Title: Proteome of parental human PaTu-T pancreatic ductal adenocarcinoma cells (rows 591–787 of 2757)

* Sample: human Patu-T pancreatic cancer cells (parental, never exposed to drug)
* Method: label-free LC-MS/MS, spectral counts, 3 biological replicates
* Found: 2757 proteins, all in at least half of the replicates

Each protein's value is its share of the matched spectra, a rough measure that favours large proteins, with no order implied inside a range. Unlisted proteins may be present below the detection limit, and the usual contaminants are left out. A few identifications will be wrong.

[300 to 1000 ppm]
gene	protein id
ACO1	P21399
ACO2	Q99798
ACOT7	O00154
ACSL3	O95573
ACTR1A	P61163
ADH5	P11766
ADK	P55263
AIMP2	Q13155
ANP32E	Q9BTT0
AP2A2	O94973
ARID1A	O14497
ATP6V1B2	P21281
ATP6V1C1	P21283
ATXN2L	Q8WWM7
BAG6	P46379
BRIX1	Q8TDN6
BSG	P35613
BUB3	O43684
CALD1	Q05682
CAPZB	P47756
CD44	P16070
CLNS1A	P54105
CLUH	O75153
CNDP2	Q96KP4
CNN3	Q15417
CORO1B	Q9BR76
COTL1	Q14019
CSNK2A1	P68400
CSNK2A2	P19784
CTSB	P07858
CUL3	Q13618
CYFIP1	Q7L576
CYRIB	Q9NUQ9
DDX42	Q86XP3
DDX46	Q7L014
DDX47	Q9H0S4
DHX30	Q7L2E3
DKC1	O60832
DNMT1	P26358
DRG1	Q9Y295
DUT	P33316
EBNA1BP2	Q99848
ECPAS	Q5VYK3
EDC4	Q6P2E9
EFHD2	Q96C19
EIF2A	Q9BY44
EIF2AK2	P19525
EIF4A3	P38919
EIF5	P55010
EIF6	P56537
EPG5	Q9HCE0
ERO1A	Q96HE7
ERP29	P30040
ETFA	P13804
EWSR1	Q01844
FAM120A	Q9NZB2
FAM98A	Q8NCA5
FDFT1	P37268
FDPS	P14324
FEN1	P39748
FLOT1	O75955
GNAI2	P04899
GNL3	Q9BVP2
GNPDA1	P46926
HADHB	P55084
HARS1	P12081
HBS1L	Q9Y450
HERC4	Q5GLZ8
HNRNPA0	Q13151
HNRNPAB	Q99729
HNRNPUL1	Q9BUJ2
ITGA6	P23229
KHDRBS1	Q07666
KIF4A	O95239
KLC1	Q07866
LARP4	Q71RC2
LMNB2	Q03252
LONP1	P36776
LYAR	Q9NX58
MME	P08473
MMS19	Q96T76
MTCH2	Q9Y6C9
MYO1C	O00159
NAA15	Q9BXJ9
NAP1L4	Q99733
NCEH1	Q6PIU2
NFKB1	P19838
NIBAN2	Q96TA1
NIFK	Q9BYG3
NNT	Q13423
NUDC	Q9Y266
NUDCD1	Q96RS6
NUDT5	Q9UKK9
NUP107	P57740
NUP133	Q8WUM0
NUP205	Q92621
NUP50	Q9UKX7
NUP98	P52948
NXF1	Q9UBU9
OGA	O60502
OGDH	Q02218
OTUB1	Q96FW1
PABPN1	Q86U42
PDLIM5	Q96HC4
PEPD	P12955
PGRMC1	O00264
POLR2B	P30876
PPP2CA	P67775
PRKAR2A	P13861
PRMT3	O60678
PRMT5	O14744
PRPS1	P60891
PSAT1	Q9Y617
PSMA1	P25786
PSMA2	P25787
PSMA7	O14818
PSMB1	P20618
PSMB3	P49720
PSME1	Q06323
PTPN11	Q06124
PURA	Q00577
RAB10	P61026
RAB11B	Q15907
RAP1B	P61224
RBM14	Q96PK6
RBM39	Q14498
RBM8A	Q9Y5S9
RBMX	P38159
RCN1	Q15293
RHOA	P61586
RIF1	Q5UIP0
RPL17	P18621
RPL18	Q07020
RPL18A	Q02543
RPL23	P62829
RPL7	P18124
RPL8	P62917
RPS10	P46783
RPS14	P62263
RPS21	P63220
RPS23	P62266
RRM2	P31350
RRP1B	Q14684
RTRAF	Q9Y224
SAE1	Q9UBE0
SAMD4B	Q5PRF9
SARS1	P49591
SART1	O43290
SCAMP3	O14828
SCFD1	Q8WVM8
SDCBP	O00560
SEC13	P55735
SEC23A	Q15436
SEC24C	P53992
SEPTIN2	Q15019
SERPINH1	P50454
SFN	P31947
SHC1	P29353
SIPA1L3	O60292
SLC25A24	Q6NUK1
SLC38A2	Q96QD8
SLK	Q9H2G2
SMARCA5	O60264
SMS	P52788
SNRNP40	Q96DI7
SNRNP70	P08621
SNRPA1	P09661
SNRPD1	P62314
SNX6	Q9UNH7
SON	P18583
SRP54	P61011
SRP68	Q9UHB9
SRPRA	P08240
STAT1	P42224
STAU1	O95793
SUCLG2	Q96I99
SUPT16H	Q9Y5B9
TALDO1	P37837
TCEA1	P23193
TCOF1	Q13428
TOP1	P11387
TPT1	P13693
TRIP12	Q14669
TRIP13	Q15645
TUBB3	Q13509
TXNDC5	Q8NBS9
TYMS	P04818
UBA3	Q8TBC4
UBE2K	P61086
UGDH	O60701
UGGT1	Q9NYU2
UQCRC2	P22695
WDR36	Q8NI36
WDR43	Q15061
WDR77	Q9BQA1
YAP1	P46937
ZPR1	O75312